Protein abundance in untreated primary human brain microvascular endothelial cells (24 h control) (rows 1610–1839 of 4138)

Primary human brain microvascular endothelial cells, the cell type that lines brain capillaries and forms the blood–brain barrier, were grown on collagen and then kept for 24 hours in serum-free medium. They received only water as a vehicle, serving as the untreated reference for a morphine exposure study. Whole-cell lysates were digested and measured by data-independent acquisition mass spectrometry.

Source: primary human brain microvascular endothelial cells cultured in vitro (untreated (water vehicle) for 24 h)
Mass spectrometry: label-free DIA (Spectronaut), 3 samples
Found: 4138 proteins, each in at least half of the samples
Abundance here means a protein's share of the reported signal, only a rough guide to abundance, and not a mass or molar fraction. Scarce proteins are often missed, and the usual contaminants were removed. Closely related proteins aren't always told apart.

| symbol | abundance (ppm) | seen in |
| --- | --- | --- |
| ACTN2 | 62 | 3/3 |
| DUSP23 | 62 | 3/3 |
| GAPVD1 | 61 | 3/3 |
| ITPR2 | 61 | 3/3 |
| BCAT2 | 61 | 3/3 |
| PTCD3 | 61 | 3/3 |
| PCYT1A | 61 | 3/3 |
| PMVK | 61 | 3/3 |
| XPO7 | 61 | 3/3 |
| ARL2 | 61 | 3/3 |
| MTOR | 61 | 3/3 |
| USP10 | 61 | 3/3 |
| SKIC3 | 61 | 3/3 |
| HACD3 | 61 | 3/3 |
| OVCA2 | 61 | 3/3 |
| USP9X | 61 | 3/3 |
| SART3 | 61 | 3/3 |
| RPS6KA4 | 61 | 3/3 |
| GALNT2 | 61 | 3/3 |
| IST1 | 61 | 3/3 |
| IGF2R | 61 | 3/3 |
| SEC63 | 61 | 3/3 |
| LSM8 | 61 | 3/3 |
| ATP6V0D1 | 61 | 3/3 |
| NIPSNAP2 | 61 | 3/3 |
| DAP3 | 61 | 3/3 |
| GSDME | 60 | 3/3 |
| RIC8A | 60 | 3/3 |
| NOLC1 | 60 | 3/3 |
| PIN1 | 60 | 3/3 |
| MCMBP | 60 | 3/3 |
| JAM3 | 60 | 3/3 |
| PKN1 | 60 | 3/3 |
| SLC25A13 | 60 | 3/3 |
| RPS27 | 60 | 3/3 |
| CBR3 | 60 | 3/3 |
| HNRNPLL | 60 | 3/3 |
| DENR | 60 | 3/3 |
| HSDL2 | 59 | 3/3 |
| SLC25A22 | 59 | 3/3 |
| COPS5 | 59 | 3/3 |
| EXOC5 | 59 | 3/3 |
| LPCAT2 | 59 | 3/3 |
| PMPCA | 59 | 3/3 |
| ERAP2 | 59 | 3/3 |
| MAGT1 | 59 | 3/3 |
| NRDC | 59 | 3/3 |
| EXOSC6 | 59 | 3/3 |
| NUCKS1 | 59 | 3/3 |
| CCN2 | 58 | 3/3 |
| CASP3 | 58 | 3/3 |
| TOMM40 | 58 | 3/3 |
| PRKAA1 | 58 | 3/3 |
| DCPS | 58 | 3/3 |
| ARL3 | 58 | 3/3 |
| SRSF10 | 58 | 3/3 |
| RUFY1 | 58 | 3/3 |
| PAIP1 | 58 | 3/3 |
| ISYNA1 | 58 | 3/3 |
| RRAS | 58 | 3/3 |
| ALDH1B1 | 58 | 3/3 |
| GIT2 | 58 | 3/3 |
| RRP9 | 57 | 3/3 |
| STT3B | 57 | 3/3 |
| GYG1 | 57 | 3/3 |
| PRPF40A | 57 | 3/3 |
| PTGFRN | 57 | 3/3 |
| CLPTM1 | 57 | 3/3 |
| AHCYL2 | 57 | 3/3 |
| LRRC8A | 57 | 3/3 |
| PDCD11 | 57 | 3/3 |
| PPP4C | 57 | 3/3 |
| HECTD1 | 57 | 3/3 |
| PRPSAP2 | 57 | 3/3 |
| PYGL | 57 | 3/3 |
| SLC16A1 | 57 | 3/3 |
| TMCO1 | 57 | 3/3 |
| NUMB | 57 | 3/3 |
| UBL5 | 57 | 3/3 |
| NPTN | 57 | 3/3 |
| REEP5 | 56 | 3/3 |
| ELMO2 | 56 | 3/3 |
| CPOX | 56 | 3/3 |
| ANO10 | 56 | 3/3 |
| COPS7A | 56 | 3/3 |
| UBXN1 | 56 | 3/3 |
| MMS19 | 56 | 3/3 |
| KIFBP | 56 | 3/3 |
| EIF2B4 | 56 | 3/3 |
| CZIB | 56 | 3/3 |
| ADAM15 | 56 | 3/3 |
| VTA1 | 56 | 3/3 |
| WDR36 | 56 | 3/3 |
| UQCRB | 56 | 3/3 |
| ALDH4A1 | 55 | 3/3 |
| LEMD2 | 55 | 3/3 |
| WASHC5 | 55 | 3/3 |
| SORD | 55 | 3/3 |
| QDPR | 55 | 3/3 |
| SQSTM1 | 55 | 3/3 |
| FAHD2A | 55 | 3/3 |
| COPG2 | 55 | 3/3 |
| GOLGB1 | 55 | 3/3 |
| STXBP1 | 55 | 3/3 |
| CHLSN | 55 | 3/3 |
| TOP2B | 55 | 3/3 |
| CENPF | 55 | 3/3 |
| MT-ATP8 | 55 | 3/3 |
| MAPRE2 | 55 | 3/3 |
| PDCD4 | 55 | 3/3 |
| ARFGEF2 | 55 | 3/3 |
| SRBD1 | 55 | 3/3 |
| RAE1 | 55 | 3/3 |
| SUCLG2 | 54 | 3/3 |
| FRYL | 54 | 3/3 |
| CCDC22 | 54 | 3/3 |
| ADD1 | 54 | 3/3 |
| ATP5MK | 54 | 3/3 |
| MRPL38 | 54 | 3/3 |
| NOP2 | 54 | 3/3 |
| CASP6 | 54 | 3/3 |
| SUMO1 | 54 | 3/3 |
| HEXA | 54 | 3/3 |
| MRPL12 | 54 | 3/3 |
| STRN4 | 54 | 3/3 |
| ACOX1 | 54 | 3/3 |
| CDK5RAP3 | 54 | 3/3 |
| COPS2 | 54 | 3/3 |
| RAP2B | 54 | 3/3 |
| NDUFA2 | 54 | 3/3 |
| ARRB1 | 54 | 3/3 |
| KIF2A | 54 | 3/3 |
| SNRPF | 54 | 3/3 |
| PRPF31 | 53 | 3/3 |
| GRN | 53 | 3/3 |
| TRIP6 | 53 | 3/3 |
| UQCC2 | 53 | 2/3 |
| DOCK4 | 53 | 3/3 |
| FNTA | 53 | 3/3 |
| ALCAM | 53 | 3/3 |
| DRG2 | 53 | 3/3 |
| PTPN12 | 53 | 3/3 |
| KPNA4 | 53 | 3/3 |
| YLPM1 | 53 | 3/3 |
| ADRM1 | 53 | 3/3 |
| OGA | 53 | 3/3 |
| GOLGA3 | 53 | 3/3 |
| SLC29A1 | 53 | 3/3 |
| PPP1R13L | 53 | 3/3 |
| DNAJC9 | 53 | 3/3 |
| TUBGCP2 | 53 | 3/3 |
| SYNE1 | 53 | 3/3 |
| FAU | 53 | 3/3 |
| CLPX | 52 | 3/3 |
| LAS1L | 52 | 3/3 |
| ATOX1 | 52 | 3/3 |
| SERPINE1 | 52 | 3/3 |
| CEP290 | 52 | 3/3 |
| MRPL19 | 52 | 3/3 |
| MAVS | 52 | 3/3 |
| IDH3B | 52 | 3/3 |
| SRC | 52 | 3/3 |
| SMS | 52 | 3/3 |
| RABEP2 | 52 | 3/3 |
| SYNJ2 | 52 | 3/3 |
| PRKAR2B | 52 | 3/3 |
| FAHD1 | 52 | 3/3 |
| ATP5F1E/ATP5F1EP2 | 52 | 3/3 |
| G3BP2 | 52 | 3/3 |
| NR2F2 | 52 | 3/3 |
| MAP1LC3B2/MAP1LC3B | 52 | 3/3 |
| ENAH | 51 | 3/3 |
| COL4A2 | 51 | 3/3 |
| SEC24A | 51 | 3/3 |
| SSR3 | 51 | 3/3 |
| NUDT2 | 51 | 3/3 |
| ABCF1 | 51 | 3/3 |
| AIP | 51 | 3/3 |
| SAE1 | 51 | 3/3 |
| MYD88 | 51 | 3/3 |
| EMC2 | 51 | 3/3 |
| DOCK9 | 51 | 3/3 |
| ARFGAP2 | 51 | 3/3 |
| ARFIP1 | 51 | 3/3 |
| TUBG1 | 51 | 3/3 |
| SACM1L | 51 | 3/3 |
| SAFB2 | 51 | 3/3 |
| CC2D1A | 51 | 3/3 |
| EFL1 | 50 | 3/3 |
| PGM2L1 | 50 | 3/3 |
| IMPA1 | 50 | 3/3 |
| ENDOD1 | 50 | 3/3 |
| RHEB | 50 | 3/3 |
| CCAR1 | 50 | 3/3 |
| LRRFIP2 | 50 | 3/3 |
| OXCT1 | 50 | 3/3 |
| NEK7 | 50 | 3/3 |
| DNPEP | 50 | 3/3 |
| TBC1D15 | 50 | 3/3 |
| ITPR3 | 50 | 3/3 |
| VPS13C | 49 | 3/3 |
| PRPF3 | 49 | 3/3 |
| RPL22L1 | 49 | 3/3 |
| UBE2D2 | 49 | 3/3 |
| PFDN4 | 49 | 3/3 |
| MRPL43 | 49 | 3/3 |
| UBLCP1 | 49 | 3/3 |
| NOC2L | 49 | 3/3 |
| ADAM9 | 49 | 3/3 |
| PRRC2C | 49 | 3/3 |
| WASL | 49 | 3/3 |
| PIK3C2A | 49 | 3/3 |
| LSG1 | 49 | 3/3 |
| BIN1 | 49 | 3/3 |
| GSK3B | 49 | 3/3 |
| AFDN | 49 | 3/3 |
| PCYOX1 | 49 | 3/3 |
| HADH | 49 | 3/3 |
| SLC30A7 | 49 | 3/3 |
| TBCC | 48 | 3/3 |
| ROCK1 | 48 | 3/3 |
| RFC2 | 48 | 3/3 |
| ARPP19 | 48 | 3/3 |
| PDXDC1 | 48 | 3/3 |
| ABLIM1 | 48 | 3/3 |
| CCDC47 | 48 | 3/3 |
| AACS | 48 | 3/3 |
| CTSA | 48 | 3/3 |
| CCDC6 | 48 | 3/3 |
| MRPL45 | 48 | 3/3 |